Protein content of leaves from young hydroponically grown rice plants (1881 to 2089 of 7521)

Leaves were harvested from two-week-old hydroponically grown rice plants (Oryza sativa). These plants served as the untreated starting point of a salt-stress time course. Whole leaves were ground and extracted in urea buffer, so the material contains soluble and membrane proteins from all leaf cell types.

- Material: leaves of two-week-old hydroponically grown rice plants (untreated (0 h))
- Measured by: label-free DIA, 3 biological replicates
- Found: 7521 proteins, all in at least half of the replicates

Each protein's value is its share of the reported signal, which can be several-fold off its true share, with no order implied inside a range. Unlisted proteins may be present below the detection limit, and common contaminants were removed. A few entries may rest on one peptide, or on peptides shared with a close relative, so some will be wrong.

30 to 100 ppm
gene_name	protein_name
4CLL1	4-coumarate--CoA ligase-like 1
API5	Apoptosis inhibitor 5-like protein API5
ARG1	Arginase 1, mitochondrial
AT15	Acyl transferase 15
B1377B10.21	Calcium load-activated calcium channel
B1NEV4	30S ribosomal protein S11, chloroplastic
B7SDH2	Thaumatin-like protein
BADH1	Betaine aldehyde dehydrogenase 1
BGLU13	Beta-glucosidase 13
CESA1	Probable cellulose synthase A catalytic subunit 1 [UDP-forming]
CEST	Protein CHLOROPLAST ENHANCING STRESS TOLERANCE, chloroplastic
CHMP1	ESCRT-related protein CHMP1
Cht11	Chitinase 11
CLPB2	Chaperone protein ClpB2, chloroplastic
CML1	Calmodulin-like protein 1
CRSH2	GTP diphosphokinase CRSH2, chloroplastic
EGY2	Probable zinc metalloprotease EGY2, chloroplastic
ERG3	Elicitor-responsive protein 3
HCAR	7-hydroxymethyl chlorophyll a reductase, chloroplastic
HOS58	Homeobox protein knotted-1-like 2
HUB1	E3 ubiquitin-protein ligase BRE1-like 1
ISPF	2-C-methyl-D-erythritol 2,4-cyclodiphosphate synthase, chloroplastic
LOC_Os10g06130	RNA recognition motif family protein, expressed
LOC_Os11g06390	Actin
LOG	Cytokinin riboside 5'-monophosphate phosphoribohydrolase LOG
MDAR2	Monodehydroascorbate reductase 2, peroxisomal
NBP35	Cytosolic Fe-S cluster assembly factor NBP35
ndhB1/ndhB2	NAD(P)H-quinone oxidoreductase subunit 2 A, chloroplastic
ndhM	NAD(P)H-quinone oxidoreductase subunit M, chloroplastic
OJ1015F07.17	Endosperm specific protein
OJ1058_A12.113	Os07g0535800 protein
OJ1119_A01.6	60S ribosomal protein L28
OJ1124_G07.11	Sucrase-like protein
OJ1294_F06.26-1	Chloroplast SRP receptor cpFtsY
OJ1457_D07.114	GTP-binding protein Rab6
OJ1529_G03.21-1	Kinase-like protein splice variant 1
Os01g0106200	Protein RER1
Os01g0111100	Peptidyl-prolyl cis-trans isomerase
Os01g0158200	Carboxypeptidase
Os01g0172800	Os01g0172800 protein
Os01g0217800	Os01g0217800 protein
Os01g0254000	Os01g0254000 protein
Os01g0294700	Peroxidase
Os01g0377700	NPL4-like protein
Os01g0574600	Os01g0574600 protein
Os01g0579800	Os01g0579800 protein
Os01g0624000	Neutral ceramidase
Os01g0712700	cytidine deaminase
Os01g0714900	Os01g0714900 protein
Os01g0734800	Glycosyltransferase
Os01g0791150	H(+)-transporting two-sector ATPase
Os01g0916200	AP-4 complex subunit epsilon
Os01g0969100	UDP-D-apiose/UDP-D-xylose synthase
Os02g0111700	Ribosomal protein L37
Os02g0126700	Small nuclear ribonucleoprotein E
Os02g0246300	Os02g0246300 protein
Os02g0529700	60S acidic ribosomal protein P2A
Os02g0578400	Os02g0578400 protein
Os02g0731600	Os02g0731600 protein
Os02g0738900	dynamin GTPase
Os02g0739600	Pyruvate dehydrogenase E1 component subunit alpha-1, mitochondrial
Os02g0785800	Os02g0785800 protein
Os02g0831800	homoserine kinase
Os03g0279400	Arginine biosynthesis bifunctional protein ArgJ, chloroplastic
Os03g0295500	Os03g0295500 protein
Os03g0306800	Os03g0306800 protein
Os03g0360500	ER membrane protein complex subunit 4
Os03g0578200	Os03g0578200 protein
Os03g0679700	Os03g0679700 protein
Os03g0694900	valine--tRNA ligase
Os03g0711500	Coatomer subunit alpha-2
Os03g0750700	Os03g0750700 protein
Os03g0850400	Aspartokinase
Os03g0856500	Os03g0856500 protein
Os04g0103200	Eukaryotic translation initiation factor 3 subunit M
Os04g0118900	OSJNBa0020P07.8 protein
Os04g0137500	Os04g0137500 protein
Os04g0379700	Os04g0379700 protein
Os04g0398500	Cytochrome b-c1 complex subunit Rieske, mitochondrial
Os04g0448600	Gamma-glutamylcyclotransferase
Os04g0465300	OSJNBa0060P14.17 protein
Os05g0125500	Isovaleryl-CoA dehydrogenase, mitochondrial
Os05g0314100	Small nuclear ribonucleoprotein Sm D2
Os05g0490700	Os05g0490700 protein
Os05g0558400	Branched-chain-amino-acid aminotransferase
Os06g0116600	Os06g0116600 protein
Os06g0176900	Os06g0176900 protein
Os06g0214800	Os06g0214800 protein
Os06g0231400	Os06g0231400 protein
Os06g0498400	Os06g0498400 protein
Os06g0548000	Aspartate aminotransferase
Os06g0608300	Elongation factor 2
Os06g0675700	Probable alpha-glucosidase Os06g0675700
Os06g0731800	Clathrin light chain 2
Os07g0143000	Os07g0143000 protein
Os07g0147900	Ferredoxin--NADP reductase, embryo isozyme, chloroplastic
Os07g0166600	Small nuclear ribonucleoprotein-associated protein
Os07g0182100	tryptophan synthase
Os07g0201500	Glycosyltransferase
Os07g0205700	Os07g0205700 protein
Os07g0435100	26S proteasome regulatory particle non-ATPase subunit12
Os07g0489800	2Fe-2S iron-sulfur cluster protein-like
Os07g0539400	Os07g0539400 protein
Os07g0601000	Os07g0601000 protein
Os07g0608400	PHD finger protein ALFIN-LIKE 9
Os07g0673500	Os07g0673500 protein
Os08g0112600	Os08g0112600 protein
Os08g0177700	Os08g0177700 protein
Os08g0206650	Os08g0206650 protein
Os08g0276100	Os08g0276100 protein
Os08g0338600	Os08g0338600 protein
Os08g0440100	Os08g0440100 protein
Os08g0459700	Germin-like protein 8-13
Os08g0558100	Fiber protein Fb1
Os09g0248900	Os09g0248900 protein
Os09g0267600	Os09g0267600 protein
Os09g0314400	Probable protein phosphatase 2C 67
Os09g0315700	phosphoenolpyruvate carboxylase
Os09g0441400	Elicitor-inducible cytochrome P450
Os09g0472100	ABC transporter
Os09g0541700	Os09g0541700 protein
Os09g0572700	Os09g0572700 protein
Os11g0118600	Os11g0118600 protein
Os11g0153800	40S ribosomal protein S25
Os11g0599200	Glycosyltransferase
Os11g0615200	Os11g0615200 protein
Os12g0152700	ACT domain-containing protein ACR
Os12g0207600	Ribulose bisphosphate carboxylase large chain
Os12g0210300	Os12g0210300 protein
Os12g0559934	Os12g0559934 protein
Os12g0566700	Os12g0566700 protein
OSJNBa0004L11.5	30S ribosomal protein S13
OSJNBa0032L17.6	PRLI-interacting factor L-like
OSJNBa0068L06.8	OSJNBa0068L06.8 protein
OSJNBa0073A21.8-1	Cytochrome P450
OSJNBb0041B22.112-2	CHP-rich zinc finger protein-like
OsJ_00315	Uncharacterized protein
OsJ_00416	Aminoacyl-transfer RNA synthetases class-II family profile domain-containing protein
OsJ_00560	Peroxidase
OsJ_00820	Peptide N-acetyl-beta-D-glucosaminyl asparaginase amidase A N-terminal domain-containing protein
OsJ_01560	Coenzyme Q-binding protein COQ10 START domain-containing protein
OsJ_01975	LrgB-like family protein, expressed
OsJ_02872	Long-chain-fatty-acid--CoA ligase
OsJ_03408	3-hydroxyisobutyrate dehydrogenase-like 1, mitochondrial
OsJ_05035	RNA helicase
OsJ_05200	Uncharacterized protein
OsJ_05217	ER membrane protein complex subunit 2
OsJ_05340	Splicing factor 3B subunit 1 domain-containing protein
OsJ_06104	RRM domain-containing protein
OsJ_06940	quinol--cytochrome-c reductase
OsJ_08332	Nucleoprotein TPR/MLP1 domain-containing protein
OsJ_09420	Uncharacterized protein
OsJ_10181	Glutamine amidotransferase domain-containing protein
OsJ_10236	EF-hand domain-containing protein
OsJ_10345	RRM domain-containing protein
OsJ_10916	Branched-chain-amino-acid aminotransferase-like protein 1
OsJ_11537	Ribosomal protein L19
OsJ_11796	Uncharacterized protein
OsJ_12764	4Fe-4S ferredoxin-type domain-containing protein
OsJ_13008	Protease inhibitor
OsJ_13062	Mitochondrial Rho GTPase
OsJ_13530	Uncharacterized protein
OsJ_15450	Peptidoglycan binding-like domain-containing protein
OsJ_15669	Ubiquitin carboxyl-terminal hydrolase
OsJ_16410	glycerol kinase
OsJ_17027	Peroxidase
OsJ_17775	Single-stranded DNA binding protein Ssb-like OB fold domain-containing protein
OsJ_18835	PWWP domain-containing protein
OsJ_19812	Single-stranded DNA binding protein Ssb-like OB fold domain-containing protein
OsJ_24760	SEC7 domain-containing protein
OsJ_24806	Insulin degrading enzyme
OsJ_25140	alanine transaminase
OsJ_26081	DNA-directed RNA polymerase subunit
OsJ_27176	Uncharacterized protein
OsJ_29156	CST complex subunit CTC1
OsJ_30005	Proteasome subunit beta
OsJ_30095	HpcH/HpaI aldolase/citrate lyase domain-containing protein
OsJ_30528	RRM domain-containing protein
OsJ_32453	Uncharacterized protein
OsJ_32483	Nucleic acid binding protein
OsJ_33520	mTERF
OsJ_34518	phosphoserine phosphatase
OsJ_35335	DUF676 domain-containing protein
OsJ_35924	HECT-type E3 ubiquitin transferase
OsJ_36173	J domain-containing protein
OsJ_37020	Glucose/Sorbosone dehydrogenase domain-containing protein
P0009H10.17-1	NADH:ubiquinone reductase (non-electrogenic)
P0046D03.105	Os07g0260300 protein
P0401G10.21-1	Os01g0959900 protein
P0428D12.118	ubiquitinyl hydrolase 1
P0506F02.114	GTP-binding protein DRG
P0592C06.125	Eukaryotic translation initiation factor 3 subunit E
P0594D10.112	AP-4 complex subunit mu-1
P0596H10.38-1	GHMP kinase-like
P0613B07.138	Glucose-6-phosphate 1-dehydrogenase
P0701E03.3-1	Os06g0211300 protein
P0702E04.24-2	Lipid transfer protein-like
P0706E03.4-1	Eukaryotic translation initiation factor 5
P0711H09.10-2	AT-hook motif nuclear-localized protein
PAO	Pheophorbide a oxygenase, chloroplastic
PPDK2	Pyruvate, phosphate dikinase 2
Q0IZC0	Peroxidase
RBP-L	RNA-binding protein L
rps12-A	Small ribosomal subunit protein uS12cz/uS12cy
SAPK8	Serine/threonine-protein kinase SAPK8
SG12	Large ribosomal subunit protein uL16y
UMPS1	Uridine 5'-monophosphate synthase
VPE1	Vacuolar-processing enzyme beta-isozyme 1
WDL1	GDSL esterase/lipase WDL1